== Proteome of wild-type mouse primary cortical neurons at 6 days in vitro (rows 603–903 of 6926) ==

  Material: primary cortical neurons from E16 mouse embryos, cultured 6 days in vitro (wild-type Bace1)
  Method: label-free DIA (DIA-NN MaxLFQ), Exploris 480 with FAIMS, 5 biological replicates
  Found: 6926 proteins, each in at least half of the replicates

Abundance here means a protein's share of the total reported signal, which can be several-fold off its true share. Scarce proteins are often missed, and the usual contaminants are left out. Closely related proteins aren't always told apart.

Impa1 (Inositol monophosphatase 1): 290 ppm; Ak2 (Adenylate kinase 2, mitochondrial): 290 ppm; Akr1a1 (Aldo-keto reductase family 1 member A1): 290 ppm; Cplx2 (Complexin-2): 290 ppm; Ckap4 (Cytoskeleton-associated protein 4): 290 ppm; Dnaja2 (DnaJ homolog subfamily A member 2): 280 ppm; Ppid (Peptidyl-prolyl cis-trans isomerase D): 280 ppm; Tomm5 (Mitochondrial import receptor subunit TOM5 homolog): 280 ppm; Wars1 (Tryptophan--tRNA ligase, cytoplasmic): 280 ppm; Slc25a22 (Mitochondrial glutamate carrier 1): 280 ppm; Elob (Elongin-B): 280 ppm; Stx7 (Syntaxin-7): 280 ppm; Cbr1 (Carbonyl reductase [NADPH] 1): 280 ppm; Ddah2 (Putative hydrolase DDAH2): 280 ppm; Rpl38 (Large ribosomal subunit protein eL38): 280 ppm; Ruvbl1 (RuvB-like 1): 280 ppm; Gpd1l (Glycerol-3-phosphate dehydrogenase 1-like protein): 280 ppm; Ndufa10 (NADH dehydrogenase [ubiquinone] 1 alpha subcomplex subunit 10, mitochondrial): 280 ppm; H1-0 (Histone H1.0): 280 ppm.
Hnrnpm (Heterogeneous nuclear ribonucleoprotein M): 280 ppm; Alyref (THO complex subunit 4): 280 ppm; Actg2 (Actin, gamma-enteric smooth muscle): 280 ppm; Snu13 (NHP2-like protein 1): 280 ppm; Cbx3 (Chromobox protein homolog 3): 270 ppm; Gmps (GMP synthase [glutamine-hydrolyzing]): 270 ppm; Rps6 (Small ribosomal subunit protein eS6): 270 ppm; Rab18 (Ras-related protein Rab-18): 270 ppm; Ciao3 (Cytosolic iron-sulfur assembly component 3): 270 ppm; Ptbp2 (Polypyrimidine tract-binding protein 2): 270 ppm; Erh (Enhancer of rudimentary homolog): 270 ppm; Rab6a (Ras-related protein Rab-6A): 270 ppm; Sv2a (Synaptic vesicle glycoprotein 2A): 270 ppm; Rtcb (RNA-splicing ligase RtcB homolog): 270 ppm; Gclm (Glutamate--cysteine ligase regulatory subunit): 270 ppm; Cisd1 (CDGSH iron-sulfur domain-containing protein 1): 270 ppm; Hnrnpf (Heterogeneous nuclear ribonucleoprotein F): 270 ppm; Kpna2 (Importin subunit alpha-1): 270 ppm; Dnah7a (Dynein, axonemal, heavy chain 7A): 270 ppm.
Coro1a (Coronin-1A): 270 ppm; Aldh2 (Aldehyde dehydrogenase, mitochondrial): 270 ppm; Slc3a2 (Amino acid transporter heavy chain SLC3A2): 270 ppm; Ppp3r1 (Calcineurin subunit B type 1): 270 ppm; Acp1 (Low molecular weight phosphotyrosine protein phosphatase): 270 ppm; Rpl26 (Large ribosomal subunit protein uL24): 260 ppm; Psmd6 (26S proteasome non-ATPase regulatory subunit 6): 260 ppm; Jpt1 (Jupiter microtubule associated homolog 1): 260 ppm; Add2 (Beta-adducin): 260 ppm; Pak2 (Serine/threonine-protein kinase PAK 2): 260 ppm; Rhob (Rho-related GTP-binding protein RhoB): 260 ppm; Prmt1 (Protein arginine N-methyltransferase 1): 260 ppm; Ndufs7 (NADH dehydrogenase [ubiquinone] iron-sulfur protein 7, mitochondrial): 260 ppm; Anxa2 (Annexin A2): 260 ppm; Ezr (Ezrin): 260 ppm; Tmem43 (Transmembrane protein 43): 260 ppm; Eif4e (Eukaryotic translation initiation factor 4E): 260 ppm; Gmfb (Glia maturation factor beta): 260 ppm; Rpl5 (Large ribosomal subunit protein uL18): 260 ppm.
Epb41l1 (Band 4.1-like protein 1): 260 ppm; Adh5 (Alcohol dehydrogenase class-3): 260 ppm; Vat1 (Synaptic vesicle membrane protein VAT-1 homolog): 260 ppm; Uqcrh (Cytochrome b-c1 complex subunit 6, mitochondrial): 260 ppm; Uba2 (SUMO-activating enzyme subunit 2): 250 ppm; Asns (Asparagine synthetase [glutamine-hydrolyzing]): 250 ppm; Hsd17b12 (Very-long-chain 3-oxoacyl-CoA reductase): 250 ppm; Septin3 (Neuronal-specific septin-3): 250 ppm; Snx3 (Sorting nexin-3): 250 ppm; Cndp2 (Cytosolic non-specific dipeptidase): 250 ppm; Srsf2 (Serine/arginine-rich splicing factor 2): 250 ppm; Psmc4 (26S proteasome regulatory subunit 6B): 250 ppm; Cab39 (Calcium-binding protein 39): 250 ppm; Glul (Glutamine synthetase): 250 ppm; Bcap31 (B-cell receptor-associated protein 31): 250 ppm; Rps16 (Small ribosomal subunit protein uS9): 250 ppm; Caprin1 (Caprin-1): 250 ppm; Sfxn3 (Sideroflexin-3): 250 ppm; Myo5a (Unconventional myosin-Va): 250 ppm.
Snrpa (U1 small nuclear ribonucleoprotein A): 250 ppm; Eef1a2 (Elongation factor 1-alpha 2): 250 ppm; Eif4a3 (Eukaryotic initiation factor 4A-III): 250 ppm; Echs1 (Enoyl-CoA hydratase, mitochondrial): 250 ppm; Farp1 (FERM, ARHGEF and pleckstrin domain-containing protein 1): 250 ppm; L1cam (Neural cell adhesion molecule L1): 250 ppm; Sptbn2 (Spectrin beta chain): 250 ppm; Tfrc (Transferrin receptor protein 1): 240 ppm; Lrpprc (Leucine-rich PPR motif-containing protein, mitochondrial): 240 ppm; G3bp1 (Ras GTPase-activating protein-binding protein 1): 240 ppm; Psmc3 (26S proteasome regulatory subunit 6A): 240 ppm; Rpl34 (Large ribosomal subunit protein eL34): 240 ppm; Ykt6 (Synaptobrevin homolog YKT6): 240 ppm; Dctn3 (Dynactin subunit 3): 240 ppm; G3bp2 (Ras GTPase-activating protein-binding protein 2): 240 ppm; Ube3a (Ubiquitin-protein ligase E3A): 240 ppm; Myef2 (Myelin expression factor 2): 240 ppm; Immt (MICOS complex subunit Mic60): 240 ppm; Eif4g1 (Eukaryotic translation initiation factor 4 gamma 1): 240 ppm.
Pgd (6-phosphogluconate dehydrogenase, decarboxylating): 240 ppm; Esd (S-formylglutathione hydrolase): 240 ppm; Gnai2 (Guanine nucleotide-binding protein G(i) subunit alpha-2): 240 ppm; Gsta4 (Glutathione S-transferase A4): 240 ppm; Txnl1 (Thioredoxin-like protein 1): 240 ppm; Rab6b (Ras-related protein Rab-6B): 240 ppm; Hprt1 (Hypoxanthine-guanine phosphoribosyltransferase): 240 ppm; Usp9x (Ubiquitin carboxyl-terminal hydrolase 9X): 240 ppm; Dctn2 (Dynactin subunit 2): 240 ppm; Sacs (Sacsin): 240 ppm; Nbea (Neurobeachin): 240 ppm; Rps7 (Small ribosomal subunit protein eS7): 240 ppm; Mtdh (Protein LYRIC): 240 ppm; Pfdn2 (Prefoldin subunit 2): 240 ppm; Dcakd (Dephospho-CoA kinase domain-containing protein): 240 ppm; Syt1 (Synaptotagmin-1): 240 ppm; Bin1 (Myc box-dependent-interacting protein 1): 240 ppm; Etfb (Electron transfer flavoprotein subunit beta): 240 ppm; Sucla2 (Succinate--CoA ligase [ADP-forming] subunit beta, mitochondrial): 230 ppm.
Rap2b/Rap2a/Rap2c (Ras-related protein Rap-2b): 230 ppm; Cox7b (Cytochrome c oxidase subunit 7B, mitochondrial): 230 ppm; Thop1 (Thimet oligopeptidase): 230 ppm; Ndufv1 (NADH dehydrogenase [ubiquinone] flavoprotein 1, mitochondrial): 230 ppm; Ranbp1 (Ran-specific GTPase-activating protein): 230 ppm; Ndufs8 (NADH dehydrogenase [ubiquinone] iron-sulfur protein 8, mitochondrial): 230 ppm; Eif4g2 (Eukaryotic translation initiation factor 4 gamma 2): 230 ppm; Sec11a (Signal peptidase complex catalytic subunit SEC11A): 230 ppm; Uso1 (General vesicular transport factor p115): 230 ppm; Gdpd1 (Lysophospholipase D GDPD1): 230 ppm; Mapre2 (Microtubule-associated protein RP/EB family member 2): 230 ppm; Coa3 (Cytochrome c oxidase assembly factor 3 homolog, mitochondrial): 230 ppm; Tmod2 (Tropomodulin-2): 230 ppm; Eif3a (Eukaryotic translation initiation factor 3 subunit A): 230 ppm; Lars1 (Leucine--tRNA ligase, cytoplasmic): 230 ppm; Nckap1 (Nck-associated protein 1): 230 ppm; Gstp1 (Glutathione S-transferase P 1): 230 ppm; Apex1 (DNA repair nuclease/redox regulator APEX1): 230 ppm; Copb2 (Coatomer subunit beta'): 230 ppm.
Ipo7 (Importin-7): 230 ppm; Tsn (Translin): 230 ppm; Ddx17 (Probable ATP-dependent RNA helicase DDX17): 230 ppm; Hm13 (Signal peptide peptidase): 220 ppm; Ubfd1 (Ubiquitin domain-containing protein UBFD1): 220 ppm; Cops4 (COP9 signalosome complex subunit 4): 220 ppm; Pdia4 (Protein disulfide-isomerase A4): 220 ppm; Ndufa9 (NADH dehydrogenase [ubiquinone] 1 alpha subcomplex subunit 9, mitochondrial): 220 ppm; Lrp1 (Prolow-density lipoprotein receptor-related protein 1): 220 ppm; Ahcyl2/Ahcyl1 (Putative adenosylhomocysteinase 3): 220 ppm; Cttn (Src substrate cortactin): 220 ppm; Psmc6 (26S proteasome regulatory subunit 10B): 220 ppm; Vbp1 (Prefoldin subunit 3): 220 ppm; Mcts1 (Malignant T-cell-amplified sequence 1): 220 ppm; Snca (Alpha-synuclein): 220 ppm; Psmd12 (26S proteasome non-ATPase regulatory subunit 12): 220 ppm; Sae1 (SUMO-activating enzyme subunit 1): 220 ppm; Ctnnd1 (Catenin delta-1): 220 ppm; Rpl21 (Large ribosomal subunit protein eL21): 220 ppm.
Upf2 (Regulator of nonsense transcripts 2): 220 ppm; Tspan6 (Tetraspanin-6): 220 ppm; Kif2a (Kinesin-like protein KIF2A): 220 ppm; Eif3b (Eukaryotic translation initiation factor 3 subunit B): 220 ppm; Ephb1 (Ephrin type-B receptor 1): 220 ppm; Iars1 (Isoleucine--tRNA ligase, cytoplasmic): 220 ppm; Atp2b1 (Plasma membrane calcium-transporting ATPase 1): 220 ppm; Bola2 (BolA-like protein 2): 220 ppm; Ddx1 (ATP-dependent RNA helicase DDX1): 220 ppm; Ddb1 (DNA damage-binding protein 1): 220 ppm; Pygb (Glycogen phosphorylase, brain form): 220 ppm; Snap91 (Clathrin coat assembly protein AP180): 220 ppm; Psmd11 (26S proteasome non-ATPase regulatory subunit 11): 220 ppm; Snx12 (Sorting nexin-12): 220 ppm; Septin11 (Septin-11): 220 ppm; Plgrkt (Plasminogen receptor (KT)): 220 ppm; Rps5 (Small ribosomal subunit protein uS7): 220 ppm; Plec (Plectin): 220 ppm; Mtch2 (Mitochondrial carrier homolog 2): 220 ppm.
Puf60 (Poly(U)-binding-splicing factor PUF60): 210 ppm; Hars1 (Histidine--tRNA ligase, cytoplasmic): 210 ppm; Rps11 (Small ribosomal subunit protein uS17): 210 ppm; Fubp3 (Far upstream element (FUSE)-binding protein 3): 210 ppm; Zc2hc1a (Zinc finger C2HC domain-containing protein 1A): 210 ppm; Ndufb9 (NADH dehydrogenase [ubiquinone] 1 beta subcomplex subunit 9): 210 ppm; Kars1 (Lysine--tRNA ligase): 210 ppm; Cmc1 (COX assembly mitochondrial protein homolog): 210 ppm; Napb (Beta-soluble NSF attachment protein): 210 ppm; Dync1li1 (Cytoplasmic dynein 1 light intermediate chain 1): 210 ppm; Csnk2a1 (Casein kinase II subunit alpha): 210 ppm; Tpm4 (Tropomyosin alpha-4 chain): 210 ppm; Gnaq (Guanine nucleotide-binding protein G(q) subunit alpha): 210 ppm; Lsm3 (U6 snRNA-associated Sm-like protein LSm3): 210 ppm; Magoh (Protein mago nashi homolog): 210 ppm; Ap1b1 (AP-1 complex subunit beta-1): 210 ppm; Tmed4 (Transmembrane emp24 domain-containing protein 4): 210 ppm; Denr (Density-regulated protein): 210 ppm; Eif3i (Eukaryotic translation initiation factor 3 subunit I): 210 ppm.
Camkv (CaM kinase-like vesicle-associated protein): 210 ppm; Sub1 (Activated RNA polymerase II transcriptional coactivator p15): 210 ppm; Ttyh3 (Protein tweety homolog 3): 210 ppm; Apoo (MICOS complex subunit Mic26): 210 ppm; Ogdh (2-oxoglutarate dehydrogenase complex component E1): 210 ppm; Rars1 (Arginine--tRNA ligase, cytoplasmic): 210 ppm; U2af2 (Splicing factor U2AF 65 kDa subunit): 210 ppm; Stt3a (Dolichyl-diphosphooligosaccharide--protein glycosyltransferase subunit STT3A): 210 ppm; Mthfd1 (C-1-tetrahydrofolate synthase, cytoplasmic): 210 ppm; Dld (Dihydrolipoyl dehydrogenase, mitochondrial): 210 ppm; Cap1 (Adenylyl cyclase-associated protein 1): 210 ppm; Rpl36 (Large ribosomal subunit protein eL36): 210 ppm; Cyp51a1 (Lanosterol 14-alpha demethylase): 210 ppm; Cmas (N-acylneuraminate cytidylyltransferase): 200 ppm; Snrnp70 (U1 small nuclear ribonucleoprotein 70 kDa): 200 ppm; Tagln (Transgelin): 200 ppm; Ppp1cb (Serine/threonine-protein phosphatase PP1-beta catalytic subunit): 200 ppm; Cntn1 (Contactin-1): 200 ppm; Gps1 (COP9 signalosome complex subunit 1): 200 ppm.
Praf2 (PRA1 family protein 2): 200 ppm; Glg1 (Golgi apparatus protein 1): 200 ppm; Dlgap4 (Disks large-associated protein 4): 200 ppm; Timm10 (Mitochondrial import inner membrane translocase subunit Tim10): 200 ppm; Tmed2 (Transmembrane emp24 domain-containing protein 2): 200 ppm; Dync1li2 (Cytoplasmic dynein 1 light intermediate chain 2): 200 ppm; Clasp2 (CLIP-associating protein 2): 200 ppm; Rab3c (Ras-related protein Rab-3C): 200 ppm; Nono (Non-POU domain-containing octamer-binding protein): 200 ppm; Pafah1b2 (Platelet-activating factor acetylhydrolase IB subunit alpha2): 200 ppm; Rbm3 (RNA-binding protein 3): 200 ppm; Calm1/Calm2/Calm3/… (Calmodulin-1): 200 ppm; Mat2a (S-adenosylmethionine synthase isoform type-2): 200 ppm; Ergic1 (Endoplasmic reticulum-Golgi intermediate compartment protein 1): 200 ppm; Uqcrq (Cytochrome b-c1 complex subunit 8): 200 ppm; Rbmxl1/Rbmx (RNA binding motif protein, X-linked-like-1): 200 ppm; Nova2 (RNA-binding protein Nova-2): 200 ppm; Cpe (Carboxypeptidase E): 200 ppm; Clptm1 (Putative lipid scramblase CLPTM1): 200 ppm.
Mtpn (Myotrophin): 200 ppm; Thumpd1 (THUMP domain-containing protein 1): 200 ppm; Ube2d3/Ube2d2 (Ubiquitin-conjugating enzyme E2 D3): 200 ppm; Pfkm (ATP-dependent 6-phosphofructokinase, muscle type): 200 ppm; Edil3 (EGF-like repeat and discoidin I-like domain-containing protein 3): 200 ppm; Znf428 (Zinc finger protein 428): 200 ppm; Sec22b (Vesicle-trafficking protein SEC22b): 190 ppm; Uqcrfs1 (Cytochrome b-c1 complex subunit Rieske, mitochondrial): 190 ppm; Hadhb (Trifunctional enzyme subunit beta, mitochondrial): 190 ppm; Idh3g (Isocitrate dehydrogenase [NAD] subunit gamma 1, mitochondrial): 190 ppm; H1-2 (Histone H1.2): 190 ppm; Samm50 (Sorting and assembly machinery component 50 homolog): 190 ppm; Hsbp1 (Heat shock factor-binding protein 1): 190 ppm; Epm2aip1 (EPM2A-interacting protein 1): 190 ppm; Hcfc1 (Host cell factor 1): 190 ppm; Camk2a (Calcium/calmodulin-dependent protein kinase type II subunit alpha): 190 ppm; Nudcd3 (NudC domain-containing protein 3): 190 ppm; Eif3j1/Eif3j2 (Eukaryotic translation initiation factor 3 subunit J-A): 190 ppm; Rpl8 (Large ribosomal subunit protein uL2): 190 ppm.
Snrpd3 (Small nuclear ribonucleoprotein Sm D3): 190 ppm; Pitpna (Phosphatidylinositol transfer protein alpha isoform): 190 ppm; Eif3l (Eukaryotic translation initiation factor 3 subunit L): 190 ppm; Coro1c (Coronin-1C): 190 ppm; Znf207 (BUB3-interacting and GLEBS motif-containing protein ZNF207): 190 ppm; Blmh (Bleomycin hydrolase): 190 ppm; Tomm70 (Mitochondrial import receptor subunit TOM70): 190 ppm; Hsd17b4 (Peroxisomal multifunctional enzyme type 2): 190 ppm; Prkaca/Prkacb (cAMP-dependent protein kinase catalytic subunit alpha): 190 ppm; Itpa (Inosine triphosphate pyrophosphatase): 190 ppm; Cox6a1 (Cytochrome c oxidase subunit 6A1, mitochondrial): 190 ppm; Eftud2 (116 kDa U5 small nuclear ribonucleoprotein component): 190 ppm; Cpne1 (Copine-1): 190 ppm; Map1a (Microtubule-associated protein 1A): 190 ppm; Chchd3 (MICOS complex subunit Mic19): 190 ppm; Tagln3 (Transgelin-3): 190 ppm; Pin1 (Peptidyl-prolyl cis-trans isomerase NIMA-interacting 1): 190 ppm; Sf3b2 (Splicing factor 3B subunit 2): 190 ppm; Prep (Prolyl endopeptidase): 190 ppm.
Napa (Alpha-soluble NSF attachment protein): 190 ppm; Snrpe (Small nuclear ribonucleoprotein E): 190 ppm; Arl1 (ADP-ribosylation factor-like protein 1): 190 ppm; Eif2s2 (Eukaryotic translation initiation factor 2 subunit 2): 190 ppm; Nsun2 (RNA cytosine C(5)-methyltransferase NSUN2): 190 ppm; Armcx4 (Armadillo repeat-containing, X-linked 4): 190 ppm; Hsdl1 (Inactive hydroxysteroid dehydrogenase-like protein 1): 190 ppm; Por (NADPH--cytochrome P450 reductase): 180 ppm; Copz1 (Coatomer subunit zeta-1): 180 ppm; Dnpep (Aspartyl aminopeptidase): 180 ppm; Ndufs2 (NADH dehydrogenase [ubiquinone] iron-sulfur protein 2, mitochondrial): 180 ppm; Tsc22d1 (TSC22 domain family protein 1): 180 ppm; Arl6ip1 (ADP-ribosylation factor-like protein 6-interacting protein 1): 180 ppm; Ube2i (SUMO-conjugating enzyme UBC9): 180 ppm; Ubr4 (E3 ubiquitin-protein ligase UBR4): 180 ppm; Carhsp1 (Calcium-regulated heat stable protein 1): 180 ppm; Farsa (Phenylalanine--tRNA ligase alpha subunit): 180 ppm; Bzw1 (eIF5-mimic protein 2): 180 ppm; Abat (4-aminobutyrate aminotransferase, mitochondrial): 180 ppm.
Eif1ax (Eukaryotic translation initiation factor 1A, X-chromosomal): 180 ppm; Dcc (Netrin receptor DCC): 180 ppm; Rps4x (Small ribosomal subunit protein eS4): 180 ppm; Actn4 (Alpha-actinin-4): 180 ppm; Psd3 (PH and SEC7 domain-containing protein 3): 180 ppm; Sec61a1 (Protein transport protein Sec61 subunit alpha isoform 1): 180 ppm; Emc1 (ER membrane protein complex subunit 1): 180 ppm; Serinc1 (Serine incorporator 1): 180 ppm; Rdx (Radixin): 180 ppm; Cops3 (COP9 signalosome complex subunit 3): 180 ppm; Rnmt (mRNA cap guanine-N(7) methyltransferase): 180 ppm; Pak1 (Serine/threonine-protein kinase PAK 1): 180 ppm; Cdh2 (Cadherin-2): 180 ppm; Arl6ip5 (PRA1 family protein 3): 180 ppm; Ppp1ca/Ppp1cb/Ppp1cc (Serine/threonine-protein phosphatase PP1-alpha catalytic subunit): 180 ppm; Macroh2a1 (Core histone macro-H2A.1): 180 ppm.